== RHCE – Blood group Rh(CE) polypeptide, Homo sapiens ==

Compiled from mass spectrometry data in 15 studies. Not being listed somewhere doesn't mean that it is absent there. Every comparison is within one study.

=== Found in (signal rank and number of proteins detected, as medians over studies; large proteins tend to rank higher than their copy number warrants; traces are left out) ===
infected red blood cells (Plasmodium falciparum with Homo sapiens) [rank 47 of 1900 (1 study)]
temporal artery [rank 120 of 4200 (1 study)]
red blood cells [rank 100 of 840 (3 studies, 99 to 150)]
occipital artery [rank 230 of 4200 (1 study)]
blood [rank 400 of 3400 (1 study)]
cerebral thrombus [rank 210 of 530 (1 study)]
thrombus [rank 410 of 1200 (1 study)]
intervertebral disc [rank 640 of 1400 (1 study)]
sonicate fluid [rank 1200 of 2700 (1 study)]
thoracic aorta [rank 2600 of 6800 (1 study)]
meninges [rank 1800 of 3100 (1 study)]
peripheral blood mononuclear cells [rank 4300 of 6300 (1 study)]

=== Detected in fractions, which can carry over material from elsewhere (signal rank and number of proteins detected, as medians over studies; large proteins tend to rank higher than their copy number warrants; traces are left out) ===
red blood cells, membranes [rank 32 of 1100 (1 study)]
bone marrow, extracellular vesicles [rank 270 of 950 (1 study)]

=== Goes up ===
sonicate fluid from arthroplasty components removed at revision surgery from people; periprosthetic joint infection vs non-infectious arthroplasty failure: 1.8× (n=24)

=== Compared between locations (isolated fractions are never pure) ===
extracellular vesicles isolated by density gradient from postmortem brain tissue of individuals with Alzheimer's disease; density fraction 7 (mitochondria-enriched EVs) vs fraction 4 (endo-lysosomal-enriched EVs): 2.7× higher (n=8)